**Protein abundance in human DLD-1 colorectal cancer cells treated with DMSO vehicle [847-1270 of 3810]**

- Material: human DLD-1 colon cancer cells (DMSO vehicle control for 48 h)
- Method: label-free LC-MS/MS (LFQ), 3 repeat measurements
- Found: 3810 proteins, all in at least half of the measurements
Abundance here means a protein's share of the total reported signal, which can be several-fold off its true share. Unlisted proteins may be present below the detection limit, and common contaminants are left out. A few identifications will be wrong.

- ITGA6, Integrin alpha-6  0.017%
- TWF2, Twinfilin-2  0.017%
- PCMT1, Protein-L-isoaspartate(D-aspartate) O-methyltransferase  0.016%
- HP1BP3, Heterochromatin protein 1-binding protein 3  0.016%
- SFXN1, Sideroflexin-1  0.016%
- LETM1, Mitochondrial proton/calcium exchanger protein  0.016%
- GTPBP4, GTP-binding protein 4  0.016%
- ZYX, Zyxin  0.016%
- NCAPD2, Condensin complex subunit 1  0.016%
- CDC5L, Cell division cycle 5-like protein  0.016%
- TUBA1C, Tubulin alpha-1C chain  0.016%
- CPSF6, Cleavage and polyadenylation specificity factor subunit 6  0.016%
- TRIM25, E3 ubiquitin/ISG15 ligase TRIM25  0.016%
- CNBP, CCHC-type zinc finger nucleic acid binding protein  0.016%
- NAA15, N-alpha-acetyltransferase 15, NatA auxiliary subunit  0.016%
- UBE2L3/UBE2L5, Ubiquitin-conjugating enzyme E2 L3  0.016%
- CAPN2, Calpain-2 catalytic subunit  0.016%
- PRMT5, Protein arginine N-methyltransferase 5  0.016%
- USP7, Ubiquitin carboxyl-terminal hydrolase 7  0.016%
- PSMB2, Proteasome subunit beta type-2  0.016%
- NUP50, Nuclear pore complex protein Nup50  0.016%
- ROCK2, Rho-associated protein kinase 2  0.016%
- CSNK2B, Casein kinase II subunit beta  0.016%
- CLTA, Clathrin light chain A  0.016%
- IDH3B, Isocitrate dehydrogenase [NAD] subunit beta, mitochondrial  0.016%
- SEC23B, Protein transport protein Sec23B  0.016%
- KIF23, Kinesin-like protein KIF23  0.016%
- EIF1AY, Eukaryotic translation initiation factor 1A, Y-chromosomal  0.016%
- ME2, NAD-dependent malic enzyme, mitochondrial  0.016%
- KPNA2, Importin subunit alpha-1  0.016%
- KLC1, Kinesin light chain 1  0.016%
- ASPH, Aspartyl/asparaginyl beta-hydroxylase  0.016%
- TOMM70, Mitochondrial import receptor subunit TOM70  0.016%
- ADH5, Alcohol dehydrogenase class-3  0.016%
- RAB2A, Ras-related protein Rab-2A  0.016%
- RAB5C, Ras-related protein Rab-5C  0.016%
- VDAC3, Non-selective voltage-gated ion channel VDAC3  0.016%
- SNRPA1, U2 small nuclear ribonucleoprotein A'  0.016%
- DNAJC8, DnaJ homolog subfamily C member 8  0.016%
- SNRPE, Small nuclear ribonucleoprotein E  0.016%
- PAPSS1, Bifunctional 3'-phosphoadenosine 5'-phosphosulfate synthase 1  0.016%
- HADHB, Trifunctional enzyme subunit beta, mitochondrial  0.016%
- UQCRFS1/UQCRFS1P1, Cytochrome b-c1 complex subunit Rieske, mitochondrial  0.016%
- LMAN1, Protein ERGIC-53  0.015%
- GNAI2, Guanine nucleotide-binding protein G(i) subunit alpha-2  0.015%
- PYCR1, Pyrroline-5-carboxylate reductase 1, mitochondrial  0.015%
- GRHPR, Glyoxylate reductase/hydroxypyruvate reductase  0.015%
- KRT20, Keratin, type I cytoskeletal 20  0.015%
- TFG, Protein TFG  0.015%
- DNM2, Dynamin-2  0.015%
- TUBB3, Tubulin beta-3 chain  0.015%
- APMAP, Adipocyte plasma membrane-associated protein  0.015%
- MAPK1, Mitogen-activated protein kinase 1  0.015%
- RPS6KA1, Ribosomal protein S6 kinase alpha-1  0.015%
- GNL3, Guanine nucleotide-binding protein-like 3  0.015%
- ERLIN2, Erlin-2  0.015%
- RRP9, U3 small nucleolar RNA-interacting protein 2  0.015%
- SLC1A5, Neutral amino acid transporter B(0)  0.015%
- STUB1, E3 ubiquitin-protein ligase CHIP  0.015%
- DNM1L, Dynamin-1-like protein  0.015%
- PABPN1, Polyadenylate-binding protein 2  0.015%
- POR, NADPH--cytochrome P450 reductase  0.015%
- PRRC2C, Protein PRRC2C  0.015%
- DCTPP1, dCTP pyrophosphatase 1  0.015%
- GRSF1, G-rich sequence factor 1  0.015%
- TWF1, Twinfilin-1  0.015%
- ALDOC, Fructose-bisphosphate aldolase C  0.015%
- RAB6A, Ras-related protein Rab-6A  0.015%
- FUBP3, Far upstream element-binding protein 3  0.015%
- WDR77, Methylosome protein WDR77  0.015%
- MYH14, Myosin-14  0.015%
- CLIC4, Chloride intracellular channel protein 4  0.015%
- RAP1B/RAP1BL, Ras-related protein Rap-1b  0.015%
- METAP2, Methionine aminopeptidase 2  0.015%
- FTSJ3, pre-rRNA 2'-O-ribose RNA methyltransferase FTSJ3  0.015%
- PFAS, Phosphoribosylformylglycinamidine synthase  0.015%
- NUP93, Nuclear pore complex protein Nup93  0.015%
- ACTR2, Actin-related protein 2  0.015%
- PGM2, Phosphopentomutase  0.015%
- RECQL, ATP-dependent DNA helicase Q1  0.015%
- PDHB, Pyruvate dehydrogenase E1 component subunit beta, mitochondrial  0.015%
- ECI1, Enoyl-CoA delta isomerase 1, mitochondrial  0.015%
- LRRC47, Leucine-rich repeat-containing protein 47  0.015%
- PRKAR2A, cAMP-dependent protein kinase type II-alpha regulatory subunit  0.014%
- AKR1A1, Aldo-keto reductase family 1 member A1  0.014%
- DYNC1I2, Cytoplasmic dynein 1 intermediate chain 2  0.014%
- FDFT1, Squalene synthase  0.014%
- ISG15, Ubiquitin-like protein ISG15  0.014%
- PFDN5, Prefoldin subunit 5  0.014%
- CROCC, Rootletin  0.014%
- SRP68, Signal recognition particle subunit SRP68  0.014%
- TMED10, Transmembrane emp24 domain-containing protein 10  0.014%
- INF2, Inverted formin-2  0.014%
- COX5A, Cytochrome c oxidase subunit 5A, mitochondrial  0.014%
- PDXK, Pyridoxal kinase  0.014%
- DAZAP1, DAZ-associated protein 1  0.014%
- AGPS, Alkyldihydroxyacetonephosphate synthase, peroxisomal  0.014%
- DIS3, Exosome complex exonuclease RRP44  0.014%
- DNAJC9, DnaJ homolog subfamily C member 9  0.014%
- RNF20, E3 ubiquitin-protein ligase BRE1A  0.014%
- PAFAH1B2, Platelet-activating factor acetylhydrolase IB subunit alpha2  0.014%
- STAU1, Double-stranded RNA-binding protein Staufen homolog 1  0.014%
- MTREX, Exosome RNA helicase MTR4  0.014%
- SHMT1, Serine hydroxymethyltransferase, cytosolic  0.014%
- CEBPZ, CCAAT/enhancer-binding protein zeta  0.014%
- ARPC3, Actin-related protein 2/3 complex subunit 3  0.014%
- ITGB1, Integrin beta-1  0.014%
- MVP, Major vault protein  0.014%
- UQCRH, Cytochrome b-c1 complex subunit 6, mitochondrial  0.014%
- PREP, Prolyl endopeptidase  0.014%
- COX17, Cytochrome c oxidase copper chaperone  0.014%
- NSF, Vesicle-fusing ATPase  0.014%
- RCN2, Reticulocalbin-2  0.014%
- RRP12, RRP12-like protein  0.014%
- CD9, CD9 antigen  0.014%
- RAB10, Ras-related protein Rab-10  0.014%
- CMPK1, UMP-CMP kinase  0.014%
- RAC1/RAC3, Ras-related C3 botulinum toxin substrate 1  0.014%
- BRIX1, Ribosome biogenesis protein BRX1 homolog  0.014%
- PCK2, Phosphoenolpyruvate carboxykinase [GTP], mitochondrial  0.014%
- BTF3L4, Transcription factor BTF3 homolog 4  0.014%
- DDX19A, ATP-dependent RNA helicase DDX19A  0.013%
- ATXN10, Ataxin-10  0.013%
- PPP1R12A, Protein phosphatase 1 regulatory subunit 12A  0.013%
- ATP5F1D, ATP synthase F(1) complex subunit delta, mitochondrial  0.013%
- SF3A3, Splicing factor 3A subunit 3  0.013%
- CNPY2, Protein canopy homolog 2  0.013%
- IDH3A, Isocitrate dehydrogenase [NAD] subunit alpha, mitochondrial  0.013%
- LARS1, Leucine--tRNA ligase, cytoplasmic  0.013%
- MRPL12, Large ribosomal subunit protein bL12m  0.013%
- TECR, Very-long-chain enoyl-CoA reductase  0.013%
- PDHA1, Pyruvate dehydrogenase E1 component subunit alpha, somatic form, mitochondrial  0.013%
- MARCKSL1, MARCKS-related protein  0.013%
- DKC1, H/ACA ribonucleoprotein complex subunit DKC1  0.013%
- HEATR1, HEAT repeat-containing protein 1  0.013%
- SHROOM3, Protein Shroom3  0.013%
- NUP98, Nuclear pore complex protein Nup98-Nup96  0.013%
- NIBAN2, Protein Niban 2  0.013%
- HCFC1, Host cell factor 1  0.013%
- SUCLG1, Succinate--CoA ligase [ADP/GDP-forming] subunit alpha, mitochondrial  0.013%
- UBA6, Ubiquitin-like modifier-activating enzyme 6  0.013%
- H2AX/H2AC1, Histone H2AX  0.013%
- ANP32E, Acidic leucine-rich nuclear phosphoprotein 32 family member E  0.013%
- IGF2BP2, Insulin-like growth factor 2 mRNA-binding protein 2  0.013%
- UBE2K, Ubiquitin-conjugating enzyme E2 K  0.013%
- UCHL3, Ubiquitin carboxyl-terminal hydrolase isozyme L3  0.013%
- SMARCC1, SWI/SNF complex subunit SMARCC1  0.013%
- NCBP1, Nuclear cap-binding protein subunit 1  0.013%
- COPS4, COP9 signalosome complex subunit 4  0.013%
- NMT1, Glycylpeptide N-tetradecanoyltransferase 1  0.013%
- ATP5PB, ATP synthase peripheral stalk subunit b, mitochondrial  0.013%
- THOP1, Thimet oligopeptidase  0.013%
- COPE, Coatomer subunit epsilon  0.013%
- SNRNP40, U5 small nuclear ribonucleoprotein 40 kDa protein  0.013%
- AK3, GTP:AMP phosphotransferase AK3, mitochondrial  0.013%
- GEMIN5, Gem-associated protein 5  0.013%
- SNX5, Sorting nexin-5  0.013%
- GLG1, Golgi apparatus protein 1  0.013%
- CCDC47, PAT complex subunit CCDC47  0.013%
- TSTD1, Thiosulfate:glutathione sulfurtransferase  0.013%
- GLS, Glutaminase kidney isoform, mitochondrial  0.013%
- BAG3, BAG family molecular chaperone regulator 3  0.013%
- PACSIN2, Protein kinase C and casein kinase substrate in neurons protein 2  0.013%
- ANXA7, Annexin A7  0.013%
- EIF3K, Eukaryotic translation initiation factor 3 subunit K  0.013%
- CHCHD3, MICOS complex subunit MIC19  0.013%
- CKAP5, Cytoskeleton-associated protein 5  0.013%
- NIFK, MKI67 FHA domain-interacting nucleolar phosphoprotein  0.013%
- PPAT, Amidophosphoribosyltransferase  0.012%
- TBL1XR1, F-box-like/WD repeat-containing protein TBL1XR1  0.012%
- VBP1, Prefoldin subunit 3  0.012%
- ABCF2, ATP-binding cassette sub-family F member 2  0.012%
- EHD1, EH domain-containing protein 1  0.012%
- SSR4, Translocon-associated protein subunit delta  0.012%
- SAP18, Histone deacetylase complex subunit SAP18  0.012%
- SLC16A1, Monocarboxylate transporter 1  0.012%
- MAGOHB, Protein mago nashi homolog 2  0.012%
- PRPF6, Pre-mRNA-processing factor 6  0.012%
- PGM1, Phosphoglucomutase-1  0.012%
- DSTN, Destrin  0.012%
- SNRPB2, U2 small nuclear ribonucleoprotein B''  0.012%
- SNW1, SNW domain-containing protein 1  0.012%
- ACSL3, Fatty acid CoA ligase Acsl3  0.012%
- ADK, Adenosine kinase  0.012%
- ZNF326, DBIRD complex subunit ZNF326  0.012%
- U2AF1, Splicing factor U2AF 35 kDa subunit  0.012%
- NUP155, Nuclear pore complex protein Nup155  0.012%
- DRG1, Developmentally-regulated GTP-binding protein 1  0.012%
- SRSF5, Serine/arginine-rich splicing factor 5  0.012%
- LGALS3BP, Galectin-3-binding protein  0.012%
- PFDN2, Prefoldin subunit 2  0.012%
- TCERG1, Transcription elongation regulator 1  0.012%
- FAM120A, Constitutive coactivator of PPAR-gamma-like protein 1  0.012%
- NHERF1, Na(+)/H(+) exchange regulatory cofactor NHE-RF1  0.012%
- TUBA4A, Tubulin alpha-4A chain  0.012%
- ADRM1, Proteasomal ubiquitin receptor ADRM1  0.012%
- PLS1, Plastin-1  0.012%
- RAB11FIP1, Rab11 family-interacting protein 1  0.012%
- PLXNB2, Plexin-B2  0.012%
- PGM3, Phosphoacetylglucosamine mutase  0.012%
- KPNA4, Importin subunit alpha-3  0.012%
- MYDGF, Myeloid-derived growth factor  0.012%
- ATOX1, Copper transport protein ATOX1  0.012%
- SRRM1, Serine/arginine repetitive matrix protein 1  0.012%
- BCCIP, BRCA2 and CDKN1A-interacting protein  0.012%
- SOD2, Superoxide dismutase [Mn], mitochondrial  0.012%
- POLDIP3, Polymerase delta-interacting protein 3  0.012%
- PPM1G, Protein phosphatase 1G  0.012%
- TMED2, Transmembrane emp24 domain-containing protein 2  0.012%
- HLA-A, HLA class I histocompatibility antigen, A alpha chain  0.012%
- S100A14, Protein S100-A14  0.012%
- CBR1, Carbonyl reductase [NADPH] 1  0.012%
- ESD, S-formylglutathione hydrolase  0.012%
- ACOT7, Cytosolic acyl coenzyme A thioester hydrolase  0.012%
- SAR1A, Small COPII coat GTPase SAR1A  0.012%
- DCTN1, Dynactin subunit 1  0.012%
- SPR, Sepiapterin reductase  0.012%
- PSMD8, 26S proteasome non-ATPase regulatory subunit 8  0.012%
- DYNLL1, Dynein light chain 1, cytoplasmic  0.012%
- FN1, Fibronectin  0.012%
- UMPS, Uridine 5'-monophosphate synthase  0.012%
- SEC63, Translocation protein SEC63 homolog  0.012%
- CD2AP, CD2-associated protein  0.012%
- CYC1, Cytochrome c1, heme protein, mitochondrial  0.012%
- CLUH, Clustered mitochondria protein homolog  0.012%
- ETHE1, Persulfide dioxygenase ETHE1, mitochondrial  0.012%
- MTA2, Metastasis-associated protein MTA2  0.012%
- MRPS16, Small ribosomal subunit protein bS16m  0.012%
- OGDH, 2-oxoglutarate dehydrogenase complex component E1  0.012%
- CDK1, Cyclin-dependent kinase 1  0.011%
- POLR2B, DNA-directed RNA polymerase II subunit RPB2  0.011%
- TSR1, Pre-rRNA-processing protein TSR1 homolog  0.011%
- IFT25, Intraflagellar transport protein 25 homolog  0.011%
- CYB5R3, NADH-cytochrome b5 reductase 3  0.011%
- PES1, Pescadillo homolog  0.011%
- TOMM40, Mitochondrial import receptor subunit TOM40 homolog  0.011%
- SPINT1, Kunitz-type protease inhibitor 1  0.011%
- NAPA, Alpha-soluble NSF attachment protein  0.011%
- YAP1, Transcriptional coactivator YAP1  0.011%
- FHL2, Four and a half LIM domains protein 2  0.011%
- SUCLA2, Succinate--CoA ligase [ADP-forming] subunit beta, mitochondrial  0.011%
- MACF1, Microtubule-actin cross-linking factor 1, isoforms 1/2/3/4/5  0.011%
- ACTL6A, Actin-like protein 6A  0.011%
- NAA10, N-alpha-acetyltransferase 10  0.011%
- GOLGB1, Golgin subfamily B member 1  0.011%
- KPNA3, Importin subunit alpha-4  0.011%
- BAZ1B, Tyrosine-protein kinase BAZ1B  0.011%
- ATP6V1B2, V-type proton ATPase subunit B, brain isoform  0.011%
- IPO9, Importin-9  0.011%
- XPO5, Exportin-5  0.011%
- CCDC6, Coiled-coil domain-containing protein 6  0.011%
- SF3B5, Splicing factor 3B subunit 5  0.011%
- MYO18A, Unconventional myosin-XVIIIa  0.011%
- U2SURP, U2 snRNP-associated SURP motif-containing protein  0.011%
- ALDH7A1, Alpha-aminoadipic semialdehyde dehydrogenase  0.011%
- CSTF2, Cleavage stimulation factor subunit 2  0.011%
- ELAC2, Zinc phosphodiesterase ELAC protein 2  0.011%
- PSMD9, 26S proteasome non-ATPase regulatory subunit 9  0.011%
- VASP, Vasodilator-stimulated phosphoprotein  0.011%
- AP2M1, AP-2 complex subunit mu  0.011%
- SNX2, Sorting nexin-2  0.011%
- SNX3, Sorting nexin-3  0.011%
- JPT2, Jupiter microtubule associated homolog 2  0.011%
- BOP1, Ribosome biogenesis protein BOP1  0.011%
- VPS29, Vacuolar protein sorting-associated protein 29  0.011%
- CTBP2, C-terminal-binding protein 2  0.011%
- SELENBP1, Methanethiol oxidase  0.011%
- CCAR1, Cell division cycle and apoptosis regulator protein 1  0.011%
- FLII, Protein flightless-1 homolog  0.011%
- IDI1, Isopentenyl-diphosphate Delta-isomerase 1  0.011%
- CTBP1, C-terminal-binding protein 1  0.011%
- GGH, Gamma-glutamyl hydrolase  0.011%
- SART3, Spliceosome associated factor 3, U4/U6 recycling protein  0.011%
- ITGA2, Integrin alpha-2  0.011%
- UBTF, Nucleolar transcription factor 1  0.011%
- MYH10, Myosin-10  0.011%
- BOLA2, BolA-like protein 2  0.011%
- TRMT112, Multifunctional methyltransferase subunit TRM112-like protein  0.011%
- TUBA1A/TUBA3D/TUBA3C/…, Tubulin alpha-1A chain  0.011%, detected in 2 of 3
- SF3A2, Splicing factor 3A subunit 2  0.011%
- SMU1, WD40 repeat-containing protein SMU1  0.011%
- TRRAP, Transformation/transcription domain-associated protein  0.011%
- IDE, Insulin-degrading enzyme  0.011%
- PAFAH1B3, Platelet-activating factor acetylhydrolase IB subunit alpha1  0.011%
- FAM136A, Protein FAM136A  0.011%
- CARS1, Cysteine--tRNA ligase, cytoplasmic  0.011%
- TPP1, Tripeptidyl-peptidase 1  0.011%
- TRMT10C, tRNA methyltransferase 10 homolog C  0.011%
- TTC1, Tetratricopeptide repeat protein 1  0.011%
- MAT2B, Methionine adenosyltransferase 2 subunit beta  0.01%
- DDX47, Probable ATP-dependent RNA helicase DDX47  0.01%
- SRSF10, Serine/arginine-rich splicing factor 10  0.01%
- SUPT5H, Transcription elongation factor SPT5  0.01%
- ADSS2, Adenylosuccinate synthetase isozyme 2  0.01%
- SEC61A1/SEC61A2, Protein transport protein Sec61 subunit alpha isoform 1  0.01%
- GRB2, Growth factor receptor-bound protein 2  0.01%
- ZMPSTE24, CAAX prenyl protease 1 homolog  0.01%
- UBXN1, UBX domain-containing protein 1  0.01%
- APOBEC3B, DNA dC->dU-editing enzyme APOBEC-3B  0.01%
- DLAT, Dihydrolipoyllysine-residue acetyltransferase component of pyruvate dehydrogenase complex, mitochondrial  0.01%
- STT3A, Dolichyl-diphosphooligosaccharide--protein glycosyltransferase subunit STT3A  0.01%
- RRM2, Ribonucleoside-diphosphate reductase subunit M2  0.01%
- PMPCA, Mitochondrial-processing peptidase subunit alpha  0.01%
- ARHGAP1, Rho GTPase-activating protein 1  0.01%
- DHFR, Dihydrofolate reductase  0.01%
- SLK, STE20-like serine/threonine-protein kinase  0.01%
- PGAM5, Serine/threonine-protein phosphatase PGAM5, mitochondrial  0.01%
- TTN, Titin  0.01%
- LUC7L3, Luc7-like protein 3  0.01%
- MTPN, Myotrophin  0.01%
- PFDN6, Prefoldin subunit 6  0.01%
- AK1, Adenylate kinase isoenzyme 1  0.01%
- PGRMC1, Membrane-associated progesterone receptor component 1  0.01%
- NOMO3/NOMO2, BOS complex subunit NOMO3  0.01%
- DBNL, Drebrin-like protein  0.01%
- HSD17B12, Very-long-chain 3-oxoacyl-CoA reductase  0.01%
- CCDC124, Coiled-coil domain-containing protein 124  0.01%
- PRKRA, Interferon-inducible double-stranded RNA-dependent protein kinase activator A  0.01%
- EDF1, Endothelial differentiation-related factor 1  0.01%
- COX4I1, Cytochrome c oxidase subunit 4 isoform 1, mitochondrial  0.01%
- LAD1, Ladinin-1  0.01%
- OPA1, Dynamin-like GTPase OPA1, mitochondrial  0.01%
- CLPP, ATP-dependent Clp protease proteolytic subunit, mitochondrial  0.01%
- NUCKS1, Nuclear ubiquitous casein and cyclin-dependent kinase substrate 1  0.01%
- NCAPG, Condensin complex subunit 3  0.01%
- GTF2F2, General transcription factor IIF subunit 2  0.01%
- H1-0, Histone H1.0  0.01%
- DDX23, Probable ATP-dependent RNA helicase DDX23  0.01%
- EBNA1BP2, Probable rRNA-processing protein EBP2  0.01%
- DYNC1LI1, Cytoplasmic dynein 1 light intermediate chain 1  0.01%
- HDAC1, Histone deacetylase 1  0.01%
- UBE2M, NEDD8-conjugating enzyme Ubc12  0.01%
- BAZ1A, Bromodomain adjacent to zinc finger domain protein 1A  0.0099%
- CIRBP, Cold-inducible RNA-binding protein  0.0099%
- RPA2, Replication protein A 32 kDa subunit  0.0099%
- SEC16A, Protein transport protein Sec16A  0.0099%
- SMARCA4, SWI/SNF-related matrix-associated actin-dependent regulator of chromatin subfamily A member 4  0.0099%
- COPS2, COP9 signalosome complex subunit 2  0.0099%
- SORD, Sorbitol dehydrogenase  0.0098%
- HARS1, Histidine--tRNA ligase, cytoplasmic  0.0098%
- GFM1, Elongation factor G, mitochondrial  0.0098%
- RRS1, Ribosome biogenesis regulatory protein homolog  0.0098%
- INTS7, Integrator complex subunit 7  0.0098%
- VPS4B, Vacuolar protein sorting-associated protein 4B  0.0098%
- CTSB, Cathepsin B  0.0097%
- EIF1, Eukaryotic translation initiation factor 1  0.0097%
- ARPC5, Actin-related protein 2/3 complex subunit 5  0.0097%
- DDX27, Probable ATP-dependent RNA helicase DDX27  0.0097%
- ARPC4, Actin-related protein 2/3 complex subunit 4  0.0097%
- OTUB1, Ubiquitin thioesterase OTUB1  0.0097%
- NUP153, Nuclear pore complex protein Nup153  0.0097%
- TIAL1, Nucleolysin TIAR  0.0097%
- NDUFV1, NADH dehydrogenase [ubiquinone] flavoprotein 1, mitochondrial  0.0097%
- COLGALT1, Procollagen galactosyltransferase 1  0.0097%
- PRPF3, U4/U6 small nuclear ribonucleoprotein Prp3  0.0097%
- MT-CO2, Cytochrome c oxidase subunit 2  0.0097%
- UBE2D3/UBE2D2, Ubiquitin-conjugating enzyme E2 D3  0.0097%
- AP3B1, AP-3 complex subunit beta-1  0.0097%
- HSPA14, Heat shock 70 kDa protein 14  0.0097%
- GNB2, Guanine nucleotide-binding protein G(I)/G(S)/G(T) subunit beta-2  0.0097%
- ECPAS, Proteasome adapter and scaffold protein ECM29  0.0097%
- AP1G1, AP-1 complex subunit gamma-1  0.0096%
- UBA2, SUMO-activating enzyme subunit 2  0.0096%
- ACTR1A, Alpha-centractin  0.0096%
- SRPRB, Signal recognition particle receptor subunit beta  0.0096%
- AP3D1, AP-3 complex subunit delta-1  0.0096%
- SGPL1, Sphingosine-1-phosphate lyase 1  0.0096%
- PBK, Lymphokine-activated killer T-cell-originated protein kinase  0.0096%
- ADD1, Alpha-adducin  0.0095%
- NCAPH, Condensin complex subunit 2  0.0095%
- XPNPEP1, Xaa-Pro aminopeptidase 1  0.0095%
- NDUFA8, NADH dehydrogenase [ubiquinone] 1 alpha subcomplex subunit 8  0.0095%
- PKN2, Serine/threonine-protein kinase N2  0.0095%
- GIPC1, PDZ domain-containing protein GIPC1  0.0095%
- TST, Thiosulfate sulfurtransferase  0.0094%
- HSDL2, Hydroxysteroid dehydrogenase-like protein 2  0.0094%
- ECHDC1, Ethylmalonyl-CoA decarboxylase  0.0094%
- PTPN11, Tyrosine-protein phosphatase non-receptor type 11  0.0094%
- ACSL5, Long-chain-fatty-acid--CoA ligase 5  0.0094%
- YTHDF3, YTH domain-containing family protein 3  0.0094%
- SLC7A5, Large neutral amino acids transporter small subunit 1  0.0094%
- CYFIP1, Cytoplasmic FMR1-interacting protein 1  0.0094%
- SUCLG2, Succinate--CoA ligase [GDP-forming] subunit beta, mitochondrial  0.0094%
- PITPNB, Phosphatidylinositol transfer protein beta isoform  0.0094%
- AIMP2, Aminoacyl tRNA synthase complex-interacting multifunctional protein 2  0.0094%
- S100P, Protein S100-P  0.0094%
- RAD50, DNA repair protein RAD50  0.0094%
- OSBP, Oxysterol-binding protein 1  0.0094%
- COX5B, Cytochrome c oxidase subunit 5B, mitochondrial  0.0093%
- MTHFD2, Bifunctional methylenetetrahydrofolate dehydrogenase/cyclohydrolase, mitochondrial  0.0093%
- SRSF11, Serine/arginine-rich splicing factor 11  0.0093%
- ECH1, Delta(3,5)-Delta(2,4)-dienoyl-CoA isomerase, mitochondrial  0.0093%
- UCHL5, Ubiquitin carboxyl-terminal hydrolase isozyme L5  0.0093%
- CUL3, Cullin-3  0.0093%
- ABCD3, ATP-binding cassette sub-family D member 3  0.0093%
- SGTA, Small glutamine-rich tetratricopeptide repeat-containing protein alpha  0.0092%
- DNAJC2, DnaJ homolog subfamily C member 2  0.0092%
- NUP214, Nuclear pore complex protein Nup214  0.0091%
- ABHD10, Palmitoyl-protein thioesterase ABHD10, mitochondrial  0.0091%
- SART1, U4/U6.U5 tri-snRNP-associated protein 1  0.0091%
- SRPRA, Signal recognition particle receptor subunit alpha  0.0091%
- AFG3L2, Mitochondrial inner membrane m-AAA protease component AFG3L2  0.0091%
- MAP2K2, Dual specificity mitogen-activated protein kinase kinase 2  0.0091%
- GRWD1, Glutamate-rich WD repeat-containing protein 1  0.009%
- RFC4, Replication factor C subunit 4  0.009%
- UTP18, U3 small nucleolar RNA-associated protein 18 homolog  0.009%
- DYNC1LI2, Cytoplasmic dynein 1 light intermediate chain 2  0.009%
- LMAN2, Vesicular integral-membrane protein VIP36  0.009%
- PGP, Glycerol-3-phosphate phosphatase  0.009%
- ALDH3A2, Aldehyde dehydrogenase family 3 member A2  0.009%
- NOC2L, Nucleolar complex protein 2 homolog  0.009%
- PGLS, 6-phosphogluconolactonase  0.009%
- TNPO3, Transportin-3  0.009%
- TMEM33, Transmembrane protein 33  0.0089%
- TCEA1, Transcription elongation factor A protein 1  0.0089%
- NAPRT, Nicotinate phosphoribosyltransferase  0.0088%
- KPNA6, Importin subunit alpha-7  0.0088%
- ADI1, Acireductone dioxygenase  0.0088%
- LIG1, DNA ligase 1  0.0088%
- ZNF638, Zinc finger protein 638  0.0088%
- DNPEP, Aspartyl aminopeptidase  0.0088%
- NUCB2, Nucleobindin-2  0.0088%
- GDF15, Growth/differentiation factor 15  0.0088%
- HK1, Hexokinase-1  0.0088%